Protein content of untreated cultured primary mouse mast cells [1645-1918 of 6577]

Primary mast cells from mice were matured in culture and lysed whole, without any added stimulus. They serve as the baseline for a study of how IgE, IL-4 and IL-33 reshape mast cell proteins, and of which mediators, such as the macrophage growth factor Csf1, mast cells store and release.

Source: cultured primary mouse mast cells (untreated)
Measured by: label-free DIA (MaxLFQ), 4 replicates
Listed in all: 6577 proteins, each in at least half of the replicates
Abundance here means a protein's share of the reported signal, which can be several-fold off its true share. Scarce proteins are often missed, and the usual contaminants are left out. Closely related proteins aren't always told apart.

RTRAF RNA transcription, translation and transport factor protein: 69 ppm
Decr1 2,4-dienoyl-CoA reductase [(3E)-enoyl-CoA-producing], mitochondrial: 68 ppm
Plaa Phospholipase A-2-activating protein: 68 ppm
Ppp1r12a Protein phosphatase 1 regulatory subunit 12A: 68 ppm
Huwe1 E3 ubiquitin-protein ligase HUWE1: 68 ppm
Akap13 A-kinase anchor protein 13: 68 ppm
Gtf3c4 General transcription factor 3C polypeptide 4: 68 ppm
Lin52 Protein lin-52 homolog: 68 ppm
Hmox2 Heme oxygenase 2: 68 ppm
Ldlr Low-density lipoprotein receptor: 68 ppm
Rnaset2a/Rnaset2b Ribonuclease T2-A: 68 ppm
Mark2 Serine/threonine-protein kinase MARK2: 68 ppm
Apeh Acylamino-acid-releasing enzyme: 68 ppm
Psmd1 26S proteasome non-ATPase regulatory subunit 1: 68 ppm
Cd68 Macrosialin: 68 ppm
Kpna2 Importin subunit alpha-1: 68 ppm
Fam114a2 Protein FAM114A2: 68 ppm
Arih1 E3 ubiquitin-protein ligase ARIH1: 68 ppm
Aak1 AP2-associated protein kinase 1: 68 ppm
Cstf2t Cleavage stimulation factor subunit 2 tau variant: 68 ppm
Fxr1 RNA-binding protein FXR1: 68 ppm
Get3 ATPase GET3: 67 ppm
Rock1 Rho-associated protein kinase 1: 67 ppm
Copz1 Coatomer subunit zeta-1: 67 ppm
Zfand6 AN1-type zinc finger protein 6: 67 ppm
Ndufs3 NADH dehydrogenase [ubiquinone] iron-sulfur protein 3, mitochondrial: 67 ppm
Cops2 COP9 signalosome complex subunit 2: 67 ppm
Impa1 Inositol monophosphatase 1: 67 ppm
Gpd1l Glycerol-3-phosphate dehydrogenase 1-like protein: 67 ppm
Snx32 Sorting nexin-32: 67 ppm
Tial1 Nucleolysin TIAR: 67 ppm
Eif1 Eukaryotic translation initiation factor 1: 67 ppm
Zeb2 Zinc finger E-box-binding homeobox 2: 67 ppm
Ide Insulin-degrading enzyme: 67 ppm
Lemd3 Inner nuclear membrane protein Man1: 67 ppm
Vbp1 Prefoldin subunit 3: 67 ppm
Scamp2 Secretory carrier-associated membrane protein 2: 67 ppm
Slirp SRA stem-loop-interacting RNA-binding protein, mitochondrial: 67 ppm
Optn Optineurin: 67 ppm
Stam Signal transducing adapter molecule 1: 67 ppm
Rassf2 Ras association domain-containing protein 2: 66 ppm
Arl8a ADP-ribosylation factor-like protein 8A: 66 ppm
Gripap1 GRIP1-associated protein 1: 66 ppm
H2-T23 H-2 class I histocompatibility antigen, D-37 alpha chain: 66 ppm
Adrm1 Proteasomal ubiquitin receptor ADRM1: 66 ppm
Cep170 Centrosomal protein of 170 kDa: 66 ppm
Eif4g3 Eukaryotic translation initiation factor 4 gamma 3: 66 ppm
Arap3 Arf-GAP with Rho-GAP domain, ANK repeat and PH domain-containing protein 3: 66 ppm
Lyar Cell growth-regulating nucleolar protein: 66 ppm
Hgsnat Heparan-alpha-glucosaminide N-acetyltransferase: 66 ppm
Sltm SAFB-like transcription modulator: 66 ppm
U2surp U2 snRNP-associated SURP motif-containing protein: 66 ppm
Hpgds Hematopoietic prostaglandin D synthase: 66 ppm
Gpalpp1 GPALPP motifs-containing protein 1: 66 ppm
Ing3 Inhibitor of growth protein 3: 66 ppm
G3bp2 Ras GTPase-activating protein-binding protein 2: 66 ppm
Sh3glb1 Endophilin-B1: 66 ppm
Adi1 Acireductone dioxygenase: 66 ppm
Frrs1 Ferric-chelate reductase 1: 66 ppm
Mecp2 Methyl-CpG-binding protein 2: 66 ppm
Mns1 Meiosis-specific nuclear structural protein 1: 66 ppm
Ensa Alpha-endosulfine: 65 ppm
Vps18 Vacuolar protein sorting-associated protein 18 homolog: 65 ppm
Sec24c Sec24-related gene family, member C (S. cerevisiae): 65 ppm
Erbin Erbin: 65 ppm
Rbm42 RNA-binding protein 42: 65 ppm
Copb1 Coatomer subunit beta: 65 ppm
Mcts1 Malignant T-cell-amplified sequence 1: 65 ppm
Mapk14 Mitogen-activated protein kinase 14: 65 ppm
Hmgcs1 Hydroxymethylglutaryl-CoA synthase, cytoplasmic: 65 ppm
Ptpn7 Tyrosine-protein phosphatase non-receptor type 7: 65 ppm
Cox7c Cytochrome c oxidase subunit 7C, mitochondrial: 65 ppm
Qars1 Glutamine--tRNA ligase: 65 ppm
Psmc5 26S proteasome regulatory subunit 8: 65 ppm
Eml4 Echinoderm microtubule-associated protein-like 4: 65 ppm
Serpina3n Serine protease inhibitor A3N: 65 ppm
Srpra Signal recognition particle receptor subunit alpha: 65 ppm
Ssbp1 Single-stranded DNA-binding protein, mitochondrial: 65 ppm
Tns3 Tensin-3: 65 ppm
Plrg1 Pleiotropic regulator 1: 65 ppm
Dnajc2 DnaJ homolog subfamily C member 2: 65 ppm
Cops4 COP9 signalosome complex subunit 4: 64 ppm
Eml5 Echinoderm microtubule-associated protein-like 5: 64 ppm, seen in 2 of 4
Snx6 Sorting nexin-6: 64 ppm
Sf3b6 Splicing factor 3B subunit 6: 64 ppm
Polr2f DNA-directed RNA polymerases I, II, and III subunit RPABC2: 64 ppm
Hnrnpr Heterogeneous nuclear ribonucleoprotein R: 64 ppm
Pirb Paired immunoglobulin-like receptor B: 64 ppm
Cops8 COP9 signalosome complex subunit 8: 64 ppm
Tm9sf2 Transmembrane 9 superfamily member 2: 64 ppm
Pnp Purine nucleoside phosphorylase: 64 ppm
Prpf8 Pre-mRNA-processing-splicing factor 8: 64 ppm
Thumpd1 THUMP domain-containing protein 1: 64 ppm
Sipa1 Signal-induced proliferation-associated protein 1: 64 ppm
Dhfr Dihydrofolate reductase: 64 ppm
Pin1 Peptidyl-prolyl cis-trans isomerase NIMA-interacting 1: 64 ppm
Tmem51 Transmembrane protein 51: 64 ppm
Dpm1 Dolichol-phosphate mannosyltransferase subunit 1: 64 ppm
Bcr Breakpoint cluster region protein: 63 ppm
Tollip Toll-interacting protein: 63 ppm
Psme3 Proteasome activator complex subunit 3: 63 ppm
Hexim1 Protein HEXIM1: 63 ppm
Bzw1 eIF5-mimic protein 2: 63 ppm
Synj2bp Synaptojanin-2-binding protein: 63 ppm
Rpl37a Large ribosomal subunit protein eL43: 63 ppm
Pfdn1 Prefoldin subunit 1: 63 ppm
Psmb4 Proteasome subunit beta type-4: 63 ppm
Kpna4 Importin subunit alpha-3: 63 ppm
Cdk13 Cyclin-dependent kinase 13: 63 ppm
Pds5a Sister chromatid cohesion protein PDS5 homolog A: 63 ppm
Cab39l Calcium-binding protein 39-like: 63 ppm
Macf1 Microtubule-actin cross-linking factor 1, isoforms 1/2/3/4: 63 ppm
Unc13d Protein unc-13 homolog D: 63 ppm
Dnmt1 DNA (cytosine-5)-methyltransferase 1: 63 ppm
Tmed2 Transmembrane emp24 domain-containing protein 2: 63 ppm
Nav1 Neuron navigator 1: 63 ppm
Vps36 Vacuolar protein-sorting-associated protein 36: 63 ppm
Psen2 Presenilin-2: 63 ppm
Gsr Glutathione reductase, mitochondrial: 63 ppm
Ncf1 Neutrophil cytosol factor 1: 63 ppm
Slc9a6 Sodium/hydrogen exchanger 6: 63 ppm
Mcoln1 Mucolipin-1: 63 ppm
Gfus GDP-L-fucose synthase: 62 ppm
Psip1 PC4 and SFRS1-interacting protein: 62 ppm
P4ha1 Prolyl 4-hydroxylase subunit alpha-1: 62 ppm
Dctn3 Dynactin subunit 3: 62 ppm
Appl1 DCC-interacting protein 13-alpha: 62 ppm
Rnf214 RING finger protein 214: 62 ppm
Bles03 UPF0696 protein C11orf68 homolog: 62 ppm
Csf1 Macrophage colony-stimulating factor 1: 62 ppm
Tmx1 Thioredoxin-related transmembrane protein 1: 62 ppm
Pdlim5 PDZ and LIM domain protein 5: 62 ppm
Ikbkg NF-kappa-B essential modulator: 62 ppm
Ccs Copper chaperone for superoxide dismutase: 62 ppm
Ube2o (E3-independent) E2 ubiquitin-conjugating enzyme UBE2O: 62 ppm
Rnmt mRNA cap guanine-N(7) methyltransferase: 62 ppm
Ctnna1 Catenin alpha-1: 62 ppm
Pafah1b3 Platelet-activating factor acetylhydrolase IB subunit alpha1: 62 ppm
Timm10 Mitochondrial import inner membrane translocase subunit Tim10: 62 ppm
Rabep1 Rab GTPase-binding effector protein 1: 62 ppm
Spcs3 Signal peptidase complex subunit 3: 62 ppm
Csnk2b Casein kinase II subunit beta: 62 ppm
Rab4b Ras-related protein Rab-4B: 62 ppm
Tmem154 Transmembrane protein 154: 61 ppm
Gphn Gephyrin: 61 ppm
Gnptab N-acetylglucosamine-1-phosphotransferase subunits alpha/beta: 61 ppm
Lta4h Leukotriene A-4 hydrolase: 61 ppm
Ppp2ca Serine/threonine-protein phosphatase 2A catalytic subunit alpha isoform: 61 ppm
Tpx2 Targeting protein for Xklp2: 61 ppm
Eef1e1 Eukaryotic translation elongation factor 1 epsilon-1: 61 ppm
Asl Argininosuccinate lyase: 61 ppm
Cd93 Complement component C1q receptor: 61 ppm
Armc1 Armadillo repeat-containing protein 1: 61 ppm
Rpl7l1 Large ribosomal subunit protein uL30-like 1: 61 ppm
Flot2 Flotillin-2: 61 ppm
Ncoa5 Nuclear receptor coactivator 5: 61 ppm
Hspa14 Heat shock 70 kDa protein 14: 61 ppm
Acta2/Actg2/Actc1 Actin, aortic smooth muscle: 61 ppm
Casp9 Caspase-9: 61 ppm
Trrap Transformation/transcription domain-associated protein: 61 ppm
Commd8 COMM domain-containing protein 8: 61 ppm
Uggt1 UDP-glucose:glycoprotein glucosyltransferase 1: 61 ppm
Tesc Calcineurin B homologous protein 3: 61 ppm
Ythdc1 YTH domain-containing protein 1: 61 ppm
Cars1 Cysteine--tRNA ligase, cytoplasmic: 61 ppm
Rps24 Small ribosomal subunit protein eS24: 60 ppm
Ethe1 Persulfide dioxygenase ETHE1, mitochondrial: 60 ppm
Mdc1 Mediator of DNA damage checkpoint protein 1: 60 ppm
Psma3 Proteasome subunit alpha type-3: 60 ppm
Rbbp7 Histone-binding protein RBBP7: 60 ppm
Zc3h4 Zinc finger CCCH domain-containing protein 4: 60 ppm
Picalm Phosphatidylinositol-binding clathrin assembly protein: 60 ppm
Pdcl Phosducin-like protein: 60 ppm
Rbm17 Splicing factor 45: 60 ppm
Clasp2 CLIP-associating protein 2: 60 ppm
Il16 Pro-interleukin-16: 60 ppm
Ddx6 Probable ATP-dependent RNA helicase DDX6: 60 ppm
Vps25 Vacuolar protein-sorting-associated protein 25: 60 ppm
Tmem104 Transmembrane protein 104: 60 ppm
Arf6 ADP-ribosylation factor 6: 60 ppm
Med10 Mediator of RNA polymerase II transcription subunit 10: 60 ppm
Limd2 LIM domain-containing protein 2: 60 ppm
Os9 Protein OS-9: 60 ppm
Camk2g Calcium/calmodulin-dependent protein kinase type II subunit gamma: 59 ppm
Mogs Mannosyl-oligosaccharide glucosidase: 59 ppm
Med22 Mediator of RNA polymerase II transcription subunit 22: 59 ppm
Gsdmd Gasdermin-D: 59 ppm
Srrm1 Serine/arginine repetitive matrix protein 1: 59 ppm
Map3k3 Mitogen-activated protein kinase kinase kinase 3: 59 ppm
Zcchc8 Zinc finger CCHC domain-containing protein 8: 59 ppm
Hnrnph2 Heterogeneous nuclear ribonucleoprotein H2: 59 ppm
Papola Poly(A) polymerase alpha: 59 ppm
Rwdd1 RWD domain-containing protein 1: 59 ppm
Pacc1 Proton-activated chloride channel: 59 ppm
Snrpf Small nuclear ribonucleoprotein F: 59 ppm
Sae1 SUMO-activating enzyme subunit 1: 59 ppm
Larp4b La-related protein 4B: 59 ppm
Uba2 SUMO-activating enzyme subunit 2: 59 ppm
Ndufv3 NADH dehydrogenase [ubiquinone] flavoprotein 3, mitochondrial: 59 ppm
Csk Tyrosine-protein kinase CSK: 59 ppm
Sart3 Spliceosome associated factor 3, U4/U6 recycling protein: 59 ppm
Abcf2 ATP-binding cassette sub-family F member 2: 59 ppm
Ppp1r2 Protein phosphatase inhibitor 2: 59 ppm
Haus6 HAUS augmin-like complex, subunit 6: 59 ppm
Gcsh Glycine cleavage system H protein, mitochondrial: 59 ppm
Txlna Alpha-taxilin: 59 ppm
Havcr2 Hepatitis A virus cellular receptor 2 homolog: 59 ppm
Hunk Hormonally up-regulated neu tumor-associated kinase: 58 ppm, seen in 3 of 4
Ppil1 Peptidyl-prolyl cis-trans isomerase-like 1: 58 ppm
Slc1a5 Neutral amino acid transporter B(0): 58 ppm
Tbcc Tubulin-specific chaperone C: 58 ppm
Myo1c Unconventional myosin-Ic: 58 ppm
Mospd2 Motile sperm domain-containing protein 2: 58 ppm
Gtf2a1 Transcription initiation factor IIA subunit 1: 58 ppm
Gmps GMP synthase [glutamine-hydrolyzing]: 58 ppm
Gnl3l Guanine nucleotide-binding protein-like 3-like protein: 58 ppm
Timm50 Mitochondrial import inner membrane translocase subunit TIM50: 58 ppm
Cdk2 Cyclin-dependent kinase 2: 58 ppm
Pck2 Phosphoenolpyruvate carboxykinase [GTP], mitochondrial: 58 ppm
Smc4 Structural maintenance of chromosomes protein 4: 58 ppm
Cd2ap CD2-associated protein: 58 ppm
Ubfd1 Ubiquitin domain-containing protein UBFD1: 58 ppm
Naglu Alpha-N-acetylglucosaminidase: 58 ppm
Magoh/Magohb Protein mago nashi homolog: 58 ppm
Ppp6c Serine/threonine-protein phosphatase 6 catalytic subunit: 58 ppm
Uchl5 Ubiquitin carboxyl-terminal hydrolase isozyme L5: 58 ppm
Hsd17b12 Very-long-chain 3-oxoacyl-CoA reductase: 58 ppm
Rai14 Ankycorbin: 58 ppm
Ppme1 Protein phosphatase methylesterase 1: 58 ppm
Nsmce4a Non-structural maintenance of chromosomes element 4: 57 ppm
Ikzf2 Zinc finger protein Helios: 57 ppm
Arrb1 Beta-arrestin-1: 57 ppm
Zbtb7a Zinc finger and BTB domain-containing protein 7A: 57 ppm
Rab35 Ras-related protein Rab-35: 57 ppm
Bloc1s3 Biogenesis of lysosome-related organelles complex 1 subunit 3: 57 ppm
Abhd14b Putative protein-lysine deacylase ABHD14B: 57 ppm
Pspc1 Paraspeckle component 1: 57 ppm
Stat1 Signal transducer and activator of transcription 1: 57 ppm
Ncaph Condensin complex subunit 2: 57 ppm
Runx1 Runt-related transcription factor 1: 57 ppm
Dnajc24 DnaJ homolog subfamily C member 24: 57 ppm
Smarce1 SWI/SNF-related matrix-associated actin-dependent regulator of chromatin subfamily E member 1: 57 ppm
Shmt2 Serine hydroxymethyltransferase, mitochondrial: 57 ppm
Sytl2 Synaptotagmin-like protein 2: 57 ppm
Rab3d Ras-related protein Rab-3D: 57 ppm
Faf2 FAS-associated factor 2: 57 ppm
Gtf2b Transcription initiation factor IIB: 57 ppm
Stub1 E3 ubiquitin-protein ligase CHIP: 57 ppm
Abraxas2 BRISC complex subunit Abraxas 2: 57 ppm
Creb1 Cyclic AMP-responsive element-binding protein 1: 57 ppm
Bcl7b B-cell CLL/lymphoma 7 protein family member B: 57 ppm
Pts 6-pyruvoyl tetrahydrobiopterin synthase: 57 ppm
Wdr91 WD repeat-containing protein 91: 57 ppm
Acp2 Lysosomal acid phosphatase: 57 ppm
Mafg Transcription factor MafG: 57 ppm
Slc2a3 Solute carrier family 2, facilitated glucose transporter member 3: 57 ppm
Golph3l Golgi phosphoprotein 3-like: 56 ppm
Sec23ip SEC23-interacting protein: 56 ppm
Nup214 Nuclear pore complex protein Nup214: 56 ppm
Ckap5 Cytoskeleton-associated protein 5: 56 ppm
Znrf2 E3 ubiquitin-protein ligase ZNRF2: 56 ppm
Scfd1 Sec1 family domain-containing protein 1: 56 ppm
Pex19 Peroxisomal biogenesis factor 19: 56 ppm
Acaa2 3-ketoacyl-CoA thiolase, mitochondrial: 56 ppm
Washc2 WASH complex subunit 2: 56 ppm
Ppp4r2 Serine/threonine-protein phosphatase 4 regulatory subunit 2: 56 ppm
Lypla1 Acyl-protein thioesterase 1: 56 ppm
Timm44 Mitochondrial import inner membrane translocase subunit TIM44: 56 ppm
Mfge8 Lactadherin: 56 ppm
Rbm10 RNA-binding protein 10: 56 ppm
Vps33b Vacuolar protein sorting-associated protein 33B: 56 ppm
Dis3l2 DIS3-like exonuclease 2: 56 ppm
Eps15l1 Epidermal growth factor receptor substrate 15-like 1: 56 ppm
Edil3 EGF-like repeat and discoidin I-like domain-containing protein 3: 56 ppm